Surface proteome of Aspergillus fumigatus conidia before and after swelling

Aspergillus fumigatus conidia were compared in two states: resting, and swollen after 4 h of early germination at 37 °C in potato dextrose medium. In both states, intact spores were briefly digested with trypsin to release peptides from surface-exposed proteins, which were identified by mass spectrometry. During swelling the spore loses its rodlet layer and remodels its cell wall before a germ tube emerges.

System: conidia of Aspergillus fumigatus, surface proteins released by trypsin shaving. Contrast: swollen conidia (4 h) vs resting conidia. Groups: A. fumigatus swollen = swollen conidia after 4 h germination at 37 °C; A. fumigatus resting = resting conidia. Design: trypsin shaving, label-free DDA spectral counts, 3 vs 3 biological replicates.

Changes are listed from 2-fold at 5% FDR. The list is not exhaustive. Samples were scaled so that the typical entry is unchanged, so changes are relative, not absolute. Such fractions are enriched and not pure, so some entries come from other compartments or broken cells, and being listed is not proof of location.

Of 1103 proteins tested, 14 were higher and 9 lower in “A. fumigatus swollen” than in “A. fumigatus resting”.

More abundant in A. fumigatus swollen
Symbol	Protein	Factor	Replicates agreeing
ALT_9241	Yeast cell wall synthesis Kre9/Knh1-like N-terminal domain-containing protein	11×	3/3
AFUA_6G12380	Cell wall glucanase (Scw4), putative	6.7×	3/3
eglC	Probable glucan endo-1,3-beta-glucosidase eglC	6.4×	3/3
AFUA_8G05410	Extracellular matrix protein, putative	5.6×	3/3
AFUA_4G09600	GPI anchored protein, putative	5.4×	3/3
AFUA_2G03830	Allergen Asp f 4	3.9×	3/3
AFUA_3G15090	adenosine deaminase	2.5×	3/3

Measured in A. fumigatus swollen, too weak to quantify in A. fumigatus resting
Symbol	Name	Replicates detected
AFUA_3G02940	Allergen, putative	3/3
IFM53868_03343	Cytochrome c	3/3
sun1	Secreted beta-glucosidase sun1	3/3
AnigIFM63604_009208	Glyceraldehyde-3-phosphate dehydrogenase	3/3
ALT_3262	Galactose oxidase	3/3
IFM53868_09941	Glycine cleavage system H protein	3/3
AFUA_3G13750	ASST-domain-containing protein	3/3

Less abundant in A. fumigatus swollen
Gene	Name	Factor	Replicates agreeing
AFUA_5G01990	BYS1 domain protein, putative	27×	3/3
ALT_0710	Sphingolipid long chain base-responsive protein PIL1	8.6×	3/3
AFUA_6G03210	Conidiation-specific protein (Con-10), putative	6.6×	3/3
pep2	Vacuolar protease A	3.3×	3/3
AFUA_2G03110	Alkaline phosphatase	2.5×	3/3

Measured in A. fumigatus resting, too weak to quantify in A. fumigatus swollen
Gene name	Protein name	Replicates detected
AFUA_3G09990	Uncharacterized protein	3/3
AFUA_5G10570	Cofilin	3/3
AFUA_6G10450	Uncharacterized protein	3/3
AFUA_2G12680	Ubiquitin 3 binding protein But2 C-terminal domain-containing protein	3/3

Among proteins higher on swollen spores are cell-wall remodelling proteins: a Kre9/Knh1-like protein, the Scw4-like glucanase, the endo-1,3-beta-glucanase EglC and a GPI-anchored protein. The conidiation-specific Con-10 protein and a BYS1-domain protein fall sharply, fitting the shift away from the dormant spore program.